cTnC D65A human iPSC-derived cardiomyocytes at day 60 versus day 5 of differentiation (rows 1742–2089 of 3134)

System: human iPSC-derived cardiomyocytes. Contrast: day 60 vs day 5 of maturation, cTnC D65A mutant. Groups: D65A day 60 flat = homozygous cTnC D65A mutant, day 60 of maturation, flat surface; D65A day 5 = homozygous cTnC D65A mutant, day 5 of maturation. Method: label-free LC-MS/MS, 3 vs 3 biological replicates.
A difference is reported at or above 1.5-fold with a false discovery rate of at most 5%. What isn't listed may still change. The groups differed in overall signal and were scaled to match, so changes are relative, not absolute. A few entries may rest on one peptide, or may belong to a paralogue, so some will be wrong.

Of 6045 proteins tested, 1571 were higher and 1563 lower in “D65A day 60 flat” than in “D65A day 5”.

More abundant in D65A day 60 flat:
gene,protein,fold,consistent_replicates
VPS52,Vacuolar protein sorting-associated protein 52 homolog,4.3x,2/2
AMT,"Aminomethyltransferase, mitochondrial",4.3x,3/3
PRKAR1A,cAMP-dependent protein kinase type I-alpha regulatory subunit,4.2x,3/3
MYH10,Myosin-10,4.2x,3/3
ARMCX1,Armadillo repeat-containing X-linked protein 1,4.2x,3/3
TMEM65,Transmembrane protein 65,4.2x,3/3
TOM1,Target of Myb1 membrane trafficking protein,4.2x,3/3
CCDC167,Coiled-coil domain-containing protein 167,4.2x,3/3
NDUFV3,"NADH dehydrogenase [ubiquinone] flavoprotein 3, mitochondrial",4.2x,3/3
SPIRE1,Protein spire homolog 1,4.2x,3/3
PYURF,"Protein preY, mitochondrial",4.2x,3/3
ACSF3,"Malonate--CoA ligase ACSF3, mitochondrial",4.2x,3/3
TJP2,Tight junction protein ZO-2,4.2x,3/3
MYO9A,Unconventional myosin-IXa,4.1x,3/3
THNSL1,Threonine synthase-like 1,4.1x,3/3
PTGES2,Microsomal prostaglandin E synthase 2,4.1x,3/3
SSH3,Protein phosphatase Slingshot homolog 3,4.1x,3/3
ERBIN,Erbin,4.1x,3/3
AEBP1,Adipocyte enhancer-binding protein 1,4.1x,3/3
PCYOX1L,Prenylcysteine oxidase 1-like,4.1x,3/3
SLC4A2,Anion exchange protein,4.1x,3/3
RTN4IP1,"NAD(P)H oxidoreductase RTN4IP1, mitochondrial",4.1x,3/3
ABHD18,Protein ABHD18,4.1x,2/2
USP12,Ubiquitin carboxyl-terminal hydrolase 12,4.1x,3/3
FBXW11,F-box/WD repeat-containing protein 11,4.1x,3/3
HEATR5A,HEAT repeat-containing protein 5A,4.1x,3/3
MRPS2,Small ribosomal subunit protein uS2m,4.1x,3/3
MEST,Mesoderm-specific transcript homolog protein,4.1x,3/3
LANCL1,Glutathione S-transferase LANCL1,4.1x,3/3
MEMO1,Protein MEMO1,4x,3/3
SPRYD4,SPRY domain-containing protein 4,4x,3/3
AP2A2,AP-2 complex subunit alpha-2,4x,3/3
DHX32,Putative pre-mRNA-splicing factor ATP-dependent RNA helicase DHX32,4x,3/3
USP13,Ubiquitin carboxyl-terminal hydrolase 13,4x,3/3
GSTA4,Glutathione S-transferase A4,4x,3/3
IFIT5,Interferon-induced protein with tetratricopeptide repeats 5,4x,3/3
PPP1R12C,Protein phosphatase 1 regulatory subunit 12C,4x,3/3
WARS2,"Tryptophan--tRNA ligase, mitochondrial",4x,3/3
SLC30A5,Proton-coupled zinc antiporter SLC30A5,4x,3/3
MASTL,Serine/threonine-protein kinase greatwall,4x,3/3
PIAS1,E3 SUMO-protein ligase PIAS1,4x,3/3
LRP1,Prolow-density lipoprotein receptor-related protein 1,4x,3/3
FKBP14,Peptidyl-prolyl cis-trans isomerase FKBP14,4x,3/3
PTPRZ1,Protein-tyrosine-phosphatase,4x,3/3
ACAA1,"3-ketoacyl-CoA thiolase, peroxisomal",4x,3/3
GSN,Actin-depolymerizing factor,3.9x,3/3
IKBKB,Inhibitor of nuclear factor kappa-B kinase subunit beta,3.9x,3/3
CPOX,"Oxygen-dependent coproporphyrinogen-III oxidase, mitochondrial",3.9x,3/3
PTGFRN,Prostaglandin F2 receptor negative regulator,3.9x,3/3
DYSF,Dysferlin,3.9x,3/3
NUP205,Nuclear pore complex protein Nup205,3.9x,3/3
MGRN1,E3 ubiquitin-protein ligase MGRN1,3.9x,3/3
AGK,"Acylglycerol kinase, mitochondrial",3.9x,3/3
GSK3B,Glycogen synthase kinase-3 beta,3.9x,3/3
USP46,Ubiquitin carboxyl-terminal hydrolase 46,3.9x,3/3
LIX1L,LIX1-like protein,3.9x,3/3
APOE,Apolipoprotein E,3.9x,3/3
AGL,Glycogen debranching enzyme,3.9x,3/3
HABP4,Intracellular hyaluronan-binding protein 4,3.9x,3/3
PSME2,Proteasome activator complex subunit 2,3.9x,3/3
APOO,MICOS complex subunit MIC26,3.9x,3/3
EXOC6B,Exocyst complex component 6B,3.9x,3/3
FADS3,Fatty acid desaturase 3,3.9x,3/3
PAQR7,Membrane progestin receptor alpha,3.9x,3/3
ACTN4,Alpha-actinin-4,3.9x,3/3
EXT1,Exostosin-1,3.9x,3/3
XYLB,Xylulose kinase,3.8x,2/2
NDUFA9,"NADH dehydrogenase [ubiquinone] 1 alpha subcomplex subunit 9, mitochondrial",3.8x,3/3
MRPL53,Large ribosomal subunit protein mL53,3.8x,3/3
MYOF,Myoferlin,3.8x,3/3
ARL8B,ADP-ribosylation factor-like protein 8B,3.8x,3/3
NOA1,Nitric oxide-associated protein 1,3.8x,3/3
CDIN1,CDAN1-interacting nuclease 1,3.8x,3/3
FKBP9,Peptidyl-prolyl cis-trans isomerase FKBP9,3.8x,3/3
SIK3,Non-specific serine/threonine protein kinase,3.8x,3/3
TBCD,Tubulin-specific chaperone D,3.8x,3/3
MRC2,C-type mannose receptor 2,3.8x,3/3
MYH11,Myosin-11,3.8x,3/3
COQ6,"Ubiquinone biosynthesis monooxygenase COQ6, mitochondrial",3.8x,3/3
VPS51,Vacuolar protein sorting-associated protein 51 homolog,3.8x,3/3
TMED3,Transmembrane emp24 domain-containing protein 3,3.8x,3/3
EFHD1,EF-hand domain-containing protein D1,3.8x,3/3
ARSA,Arylsulfatase A,3.8x,3/3
DLAT,"Dihydrolipoyllysine-residue acetyltransferase component of pyruvate dehydrogenase complex, mitochondrial",3.8x,3/3
TMEM256-PLSCR3,TMEM256-PLSCR3 readthrough (NMD candidate),3.8x,3/3
CLGN,Calmegin,3.8x,3/3
CAPNS1,Calpain small subunit 1,3.8x,3/3
DVL3,Segment polarity protein dishevelled homolog DVL-3,3.8x,3/3
COL5A2,Collagen alpha-2(V) chain,3.7x,3/3
GSTK1,Glutathione S-transferase kappa 1,3.7x,3/3
ACAD10,Acyl-CoA dehydrogenase family member 10,3.7x,3/3
MRPL17,"39S ribosomal protein L17, mitochondrial",3.7x,3/3
MACROD1,ADP-ribose glycohydrolase MACROD1,3.7x,3/3
SUCLA2,Succinate--CoA ligase,3.7x,3/3
CTTNBP2,Cortactin-binding protein 2,3.7x,3/3
HECTD3,E3 ubiquitin-protein ligase HECTD3,3.7x,3/3
DNPEP,Aspartyl aminopeptidase,3.7x,3/3
SMPD1,Sphingomyelin phosphodiesterase,3.7x,3/3
NAPRT,Nicotinate phosphoribosyltransferase,3.7x,3/3
STIM1,Stromal interaction molecule 1,3.7x,3/3
ARHGEF17,Rho guanine nucleotide exchange factor 17,3.7x,3/3
B2M,Beta-2-microglobulin,3.7x,3/3
EXOG,"Nuclease EXOG, mitochondrial",3.7x,3/3
SEC61A2,Protein transport protein Sec61 subunit alpha isoform 2,3.7x,3/3
ULK3,Serine/threonine-protein kinase ULK3,3.7x,3/3
CDS2,Phosphatidate cytidylyltransferase 2,3.7x,3/3
RABIF,Guanine nucleotide exchange factor MSS4,3.7x,3/3
KCTD21,BTB/POZ domain-containing protein KCTD21,3.7x,3/3
DMAC2L,"ATP synthase subunit s, mitochondrial",3.7x,3/3
VPS13B,Intermembrane lipid transfer protein VPS13B,3.7x,3/3
MCEE,"Methylmalonyl-CoA epimerase, mitochondrial",3.7x,3/3
VCPIP1,Deubiquitinating protein VCPIP1,3.7x,3/3
MRPL47,Large ribosomal subunit protein uL29m,3.7x,3/3
ATP1A1,Sodium/potassium-transporting ATPase subunit alpha-1,3.7x,3/3
EMILIN3,EMILIN-3,3.7x,3/3
AKR1C1,Aldo-keto reductase family 1 member C1,3.7x,3/3
TAPT1,Transmembrane anterior posterior transformation protein 1 homolog,3.7x,3/3
TPM1,Tropomyosin alpha-1 chain,3.6x,3/3
NIT2,Omega-amidase NIT2,3.6x,3/3
PMVK,Phosphomevalonate kinase,3.6x,3/3
HADH,"Hydroxyacyl-coenzyme A dehydrogenase, mitochondrial",3.6x,3/3
RTL8C,Retrotransposon Gag-like protein 8C,3.6x,3/3
ME2,"NAD-dependent malic enzyme, mitochondrial",3.6x,3/3
FBH1,DNA helicase,3.6x,3/3
ERGIC3,Endoplasmic reticulum-Golgi intermediate compartment protein 3,3.6x,3/3
TACC2,Transforming acidic coiled-coil-containing protein 2,3.6x,3/3
TSC1,Hamartin,3.6x,3/3
RELA,Transcription factor p65,3.6x,3/3
MRPL10,Large ribosomal subunit protein uL10m,3.6x,3/3
TXNDC5,Thioredoxin domain-containing protein 5,3.6x,3/3
ECI1,"Enoyl-CoA delta isomerase 1, mitochondrial",3.6x,3/3
SNX19,Sorting nexin-19,3.6x,3/3
SELENOT,Selenoprotein T,3.6x,3/3
MCCC2,"Methylcrotonoyl-CoA carboxylase beta chain, mitochondrial",3.6x,3/3
VCL,Vinculin,3.6x,3/3
DYNC1H1,Cytoplasmic dynein 1 heavy chain 1,3.6x,3/3
PURA,Transcriptional activator protein Pur-alpha,3.6x,3/3
CYCS,Cytochrome c,3.6x,3/3
SMYD2,N-lysine methyltransferase SMYD2,3.6x,3/3
CLCN6,H(+)/Cl(-) exchange transporter 6,3.6x,3/3
PLXNB2,Plexin-B2,3.6x,3/3
ATP5F1C,"ATP synthase F(1) complex subunit gamma, mitochondrial",3.5x,3/3
FH,"Fumarate hydratase, mitochondrial",3.5x,3/3
ASL,Argininosuccinate lyase,3.5x,3/3
LAMTOR4,Late endosomal/lysosomal adaptor and MAPK and MTOR activator 4,3.5x,3/3
ARHGEF10L,Rho guanine nucleotide exchange factor 10-like protein,3.5x,3/3
OSGEPL1,"tRNA N6-adenosine threonylcarbamoyltransferase, mitochondrial",3.5x,3/3
STBD1,Starch-binding domain-containing protein 1,3.5x,3/3
LAMP2,Lysosome-associated membrane glycoprotein 2,3.5x,3/3
RAB21,Ras-related protein Rab-21,3.5x,3/3
GUK1,Guanylate kinase,3.5x,3/3
VTI1A,Vesicle transport through interaction with t-SNAREs homolog 1A,3.5x,3/3
GAMT,Guanidinoacetate N-methyltransferase,3.5x,3/3
ATE1,Arginyl-tRNA--protein transferase 1,3.5x,3/3
HOOK3,Protein Hook homolog 3,3.5x,3/3
ALDH5A1,"Succinate-semialdehyde dehydrogenase, mitochondrial",3.5x,3/3
SEC22B,Vesicle-trafficking protein SEC22b,3.5x,3/3
SNX24,Sorting nexin-24,3.5x,3/3
SMTNL2,Smoothelin-like protein 2,3.5x,3/3
NIP7,60S ribosome subunit biogenesis protein NIP7 homolog,3.5x,3/3
ADAM9,Disintegrin and metalloproteinase domain-containing protein 9,3.5x,3/3
CACHD1,VWFA and cache domain-containing protein 1,3.5x,3/3
LMF2,Lipase maturation factor 2,3.5x,3/3
OR1M1,Olfactory receptor 1M1,3.5x,3/3
FER,Tyrosine-protein kinase Fer,3.4x,3/3
PACS1,Phosphofurin acidic cluster sorting protein 1,3.4x,3/3
CUL7,Cullin-7,3.4x,3/3
ERCC1,DNA excision repair protein ERCC-1,3.4x,3/3
SCCPDH,Saccharopine dehydrogenase-like oxidoreductase,3.4x,3/3
BMP2K,BMP-2-inducible protein kinase,3.4x,3/3
HACL1,2-hydroxyacyl-CoA lyase 1,3.4x,3/3
DHRS1,Dehydrogenase/reductase SDR family member 1,3.4x,3/3
TBC1D17,TBC1 domain family member 17,3.4x,3/3
ASCC1,Activating signal cointegrator 1 complex subunit 1,3.4x,3/3

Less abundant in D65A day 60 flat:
gene,protein_name,fold,consistent_replicates
SNX12,Sorting nexin-12,3.7x,3/3
PPP2R1B,Serine/threonine-protein phosphatase 2A 65 kDa regulatory subunit A beta isoform,3.7x,3/3
DNMT3A,DNA (cytosine-5-)-methyltransferase,3.7x,3/3
HNRNPM,Heterogeneous nuclear ribonucleoprotein M,3.7x,3/3
SIN3B,Paired amphipathic helix protein Sin3b,3.7x,3/3
PYM1,Partner of Y14 and mago,3.7x,3/3
HMGB3,High mobility group protein B3,3.7x,3/3
ATAD2,ATPase family AAA domain-containing protein 2,3.6x,3/3
STMN1,Stathmin,3.6x,3/3
QSOX2,Sulfhydryl oxidase 2,3.6x,3/3
PLCB3,"1-phosphatidylinositol 4,5-bisphosphate phosphodiesterase beta-3",3.6x,3/3
ARMC6,Armadillo repeat-containing protein 6,3.6x,3/3
RUFY1,RUN and FYVE domain-containing protein 1,3.6x,3/3
BIN1,Myc box-dependent-interacting protein 1,3.6x,2/2
ZMYND8,Protein kinase C-binding protein 1,3.6x,3/3
OGA,Protein O-GlcNAcase,3.6x,3/3
STAT2,Signal transducer and activator of transcription 2,3.6x,3/3
ADNP,Activity-dependent neuroprotector homeobox protein,3.6x,3/3
KDM2A,Lysine-specific demethylase 2A,3.6x,2/2
HSP90AA1,Heat shock protein HSP 90-alpha,3.6x,3/3
IMP3,U3 small nucleolar ribonucleoprotein protein IMP3,3.6x,3/3
CPSF3,Cleavage and polyadenylation specificity factor subunit 3,3.6x,3/3
SMARCAD1,SWI/SNF-related matrix-associated actin-dependent regulator of chromatin subfamily A containing DEAD/H box 1,3.6x,3/3
DTNB,Dystrobrevin beta,3.6x,3/3
WBP2,WW domain-binding protein 2,3.6x,2/2
NELFE,Negative elongation factor E,3.6x,3/3
CPSF2,Cleavage and polyadenylation specificity factor subunit 2,3.6x,3/3
BAIAP2,Brain-specific angiogenesis inhibitor 1-associated protein 2,3.6x,3/3
NAMPT,Nicotinamide phosphoribosyltransferase,3.5x,3/3
MAP3K4,Mitogen-activated protein kinase kinase kinase 4,3.5x,3/3
MEIS1,Homeobox protein Meis1,3.5x,3/3
RAB11FIP1,Rab11 family-interacting protein 1,3.5x,3/3
PSAP,Prosaposin,3.5x,3/3
CDK11B,Cyclin-dependent kinase 11B,3.5x,3/3
CDC40,Pre-mRNA-processing factor 17,3.5x,3/3
SACM1L,Phosphatidylinositol-3-phosphatase SAC1,3.5x,3/3
SUMF2,Inactive C-alpha-formylglycine-generating enzyme 2,3.5x,3/3
RAVER1,Ribonucleoprotein PTB-binding 1,3.5x,3/3
HSP90AB1,Heat shock protein HSP 90-beta,3.5x,3/3
SMARCD2,SWI/SNF-related matrix-associated actin-dependent regulator of chromatin subfamily D member 2,3.5x,3/3
IRAK4,Interleukin-1 receptor-associated kinase 4,3.5x,3/3
TNPO2,Transportin-2,3.5x,3/3
EPN1,Epsin-1,3.5x,2/2
TXLNG,Gamma-taxilin,3.5x,3/3
WDR36,WD repeat-containing protein 36,3.5x,3/3
BPGM,Bisphosphoglycerate mutase,3.5x,2/2
SPC25,Kinetochore protein Spc25,3.5x,3/3
SRPK2,SRSF protein kinase 2,3.5x,3/3
BBX,HMG box transcription factor BBX,3.5x,3/3
RFC2,Replication factor C subunit 2,3.5x,3/3
CTSC,Dipeptidyl peptidase 1,3.5x,3/3
PRMT3,Protein arginine N-methyltransferase 3,3.5x,3/3
LMNTD2,Lamin tail domain-containing protein 2,3.5x,2/2
KRT8,"Keratin, type II cytoskeletal 8",3.4x,3/3
DIS3,Exosome complex exonuclease RRP44,3.4x,3/3
UGDH,UDP-glucose 6-dehydrogenase,3.4x,3/3
UBXN4,UBX domain-containing protein 4,3.4x,3/3
ENOSF1,L-fuconate dehydratase,3.4x,3/3
HSPH1,Heat shock protein 105 kDa,3.4x,3/3
APTX,Aprataxin,3.4x,3/3
DHX30,RNA helicase,3.4x,3/3
STUB1,E3 ubiquitin-protein ligase CHIP,3.4x,3/3
FKBP1A,Peptidylprolyl isomerase,3.4x,3/3
MTAP,S-methyl-5'-thioadenosine phosphorylase,3.4x,3/3
SAFB2,Scaffold attachment factor B2,3.4x,3/3
CTSV,Cathepsin L2,3.4x,3/3
PSTPIP2,Proline-serine-threonine phosphatase-interacting protein 2,3.4x,3/3
WDR74,WD repeat-containing protein 74,3.4x,3/3
MDN1,Midasin,3.4x,3/3
SRP9,Signal recognition particle 9 kDa protein,3.4x,3/3
BMS1,Ribosome biogenesis protein BMS1 homolog,3.4x,3/3
RPS21,Small ribosomal subunit protein eS21,3.4x,3/3
VRK1,Serine/threonine-protein kinase VRK1,3.4x,3/3
WDR82,WD repeat-containing protein 82,3.4x,3/3
H7C0S8,RPOL4c domain-containing protein,3.4x,2/2
MTA2,Metastasis-associated protein MTA2,3.4x,3/3
RPAP1,RNA polymerase II-associated protein 1,3.4x,3/3
PDS5A,Sister chromatid cohesion protein PDS5 homolog A,3.4x,3/3
IMP4,U3 small nucleolar ribonucleoprotein protein IMP4,3.4x,3/3
PLS1,Plastin-1,3.4x,3/3
DDHD1,Phospholipase DDHD1,3.4x,2/2
RAN,GTP-binding nuclear protein Ran,3.4x,3/3
CTTN,Src substrate cortactin,3.4x,3/3
RAB8A,Ras-related protein Rab-8A,3.3x,3/3
RHOBTB3,Rho-related BTB domain-containing protein 3,3.3x,3/3
SSRP1,FACT complex subunit SSRP1,3.3x,3/3
DBN1,Drebrin,3.3x,3/3
RSPRY1,RING finger and SPRY domain-containing protein 1,3.3x,3/3
PSMD10,26S proteasome non-ATPase regulatory subunit 10,3.3x,3/3
CLINT1,Clathrin interactor 1,3.3x,3/3
RNF20,E3 ubiquitin-protein ligase BRE1A,3.3x,3/3
KRR1,KRR1 small subunit processome component homolog,3.3x,3/3
WDR33,pre-mRNA 3' end processing protein WDR33,3.3x,3/3
TOR1AIP1,Torsin-1A-interacting protein 1,3.3x,3/3
GNPNAT1,Glucosamine 6-phosphate N-acetyltransferase,3.3x,3/3
SLC2A1,"Solute carrier family 2, facilitated glucose transporter member 1",3.3x,3/3
HTT,Huntingtin,3.3x,3/3
NDUFS4,"NADH dehydrogenase [ubiquinone] iron-sulfur protein 4, mitochondrial",3.3x,3/3
RECQL4,DNA helicase,3.3x,2/2
AAAS,Aladin,3.3x,3/3
RANBP1,Ran-specific GTPase-activating protein,3.3x,3/3
SET,Protein SET,3.3x,3/3
ACSS3,Propionate--CoA ligase,3.3x,3/3
FAM76B,Protein FAM76B,3.3x,2/2
SFPQ,"Splicing factor, proline- and glutamine-rich",3.3x,3/3
SF1,Splicing factor 1,3.3x,3/3
MESD,LRP chaperone MESD,3.2x,3/3
AACS,Acetoacetyl-CoA synthetase,3.2x,3/3
NPM1,Nucleophosmin,3.2x,3/3
GTF2E1,General transcription factor IIE subunit 1,3.2x,3/3
PRP4K,Serine/threonine-protein kinase PRP4 homolog,3.2x,3/3
GJA1,Gap junction alpha-1 protein,3.2x,3/3
NME4,Nucleoside diphosphate kinase,3.2x,3/3
SCAF11,Protein SCAF11,3.2x,3/3
ZYG11B,Protein zyg-11 homolog B,3.2x,3/3
RBBP5,Retinoblastoma-binding protein 5,3.2x,3/3
BZW1,eIF5-mimic protein 2,3.2x,3/3
SCAF4,SR-related and CTD-associated factor 4,3.2x,3/3
MYL6B,Myosin light chain 6B,3.2x,3/3
PPIL4,Peptidyl-prolyl cis-trans isomerase-like 4,3.2x,3/3
ELOF1,Transcription elongation factor 1 homolog,3.2x,3/3
TP53BP1,TP53-binding protein 1,3.2x,3/3
AP3M2,AP-3 complex subunit mu-2,3.2x,3/3
DDX42,ATP-dependent RNA helicase DDX42,3.2x,3/3
CYB5A,Cytochrome b5,3.2x,3/3
COPS8,COP9 signalosome complex subunit 8,3.2x,3/3
NFXL1,NF-X1-type zinc finger protein NFXL1,3.2x,2/2
MLLT11,Protein AF1q,3.2x,3/3
RPL35A,60S ribosomal protein L35a,3.2x,3/3
NUP107,Nuclear pore complex protein Nup107,3.2x,3/3
POLDIP3,Polymerase delta-interacting protein 3,3.2x,3/3
IDI1,Isopentenyl-diphosphate Delta-isomerase 1,3.2x,3/3
FUBP1,Far upstream element-binding protein 1,3.2x,3/3
GINS2,DNA replication complex GINS protein PSF2,3.2x,3/3
SAFB,Scaffold attachment factor B1,3.2x,3/3
NRP2,Neuropilin-2,3.1x,3/3
PDZD11,PDZ domain-containing protein 11,3.1x,3/3
IQGAP3,Ras GTPase-activating-like protein IQGAP3,3.1x,3/3
HSBP1,Heat shock factor-binding protein 1,3.1x,3/3
POLR2H,"DNA-directed RNA polymerases I, II, and III subunit RPABC3",3.1x,3/3
LSG1,Large subunit GTPase 1 homolog,3.1x,3/3
SH3BGRL3,SH3 domain-binding glutamic acid-rich-like protein 3,3.1x,3/3
PRR5-ARHGAP8,PRR5-ARHGAP8 readthrough,3.1x,3/3
BUB3,Mitotic checkpoint protein BUB3,3.1x,3/3
SRC,Proto-oncogene tyrosine-protein kinase Src,3.1x,3/3
DCTD,Deoxycytidylate deaminase,3.1x,3/3
PCBP2,Poly(rC)-binding protein 2,3.1x,3/3
IFT25,Intraflagellar transport protein 25 homolog,3.1x,3/3
FAM3C,Protein FAM3C,3.1x,3/3
NSUN5,28S rRNA (cytosine-C(5))-methyltransferase,3.1x,3/3
UHRF2,E3 ubiquitin-protein ligase UHRF2,3.1x,3/3
SRSF5,Serine/arginine-rich splicing factor 5,3.1x,3/3
TRIM24,Transcription intermediary factor 1-alpha,3.1x,3/3
PEX1,Peroxin-1,3.1x,3/3
SPAG9,C-Jun-amino-terminal kinase-interacting protein 4,3.1x,3/3
KMT2D,Histone-lysine N-methyltransferase 2D,3.1x,3/3
RRP12,RRP12-like protein,3.1x,3/3
THYN1,Thymocyte nuclear protein 1,3.1x,3/3
RNMT,mRNA cap guanine-N(7) methyltransferase,3.1x,3/3
DHX9,ATP-dependent RNA helicase A,3.1x,3/3
TPR,Nucleoprotein TPR,3.1x,3/3
NUP93,Nuclear pore complex protein Nup93,3.1x,3/3
NDC80,Kinetochore protein NDC80 homolog,3.1x,3/3
ZNF532,Zinc finger protein 532,3.1x,2/2
SEC61G,Protein transport protein Sec61 subunit gamma,3.1x,3/3
RIPK1,Receptor-interacting serine/threonine-protein kinase 1,3.1x,3/3
DNAJC9,DnaJ homolog subfamily C member 9,3.1x,3/3
DPY30,Protein dpy-30 homolog,3.1x,3/3
GPSM1,G-protein-signaling modulator 1,3.1x,2/2
ASF1A,Histone chaperone ASF1A,3.1x,3/3
THOC1,THO complex subunit 1,3.1x,3/3
PSME3,Proteasome activator complex subunit 3,3.1x,3/3
PTPRA,Receptor-type tyrosine-protein phosphatase alpha,3.1x,3/3
HSPE1-MOB4,"10 kDa heat shock protein, mitochondrial",3.1x,3/3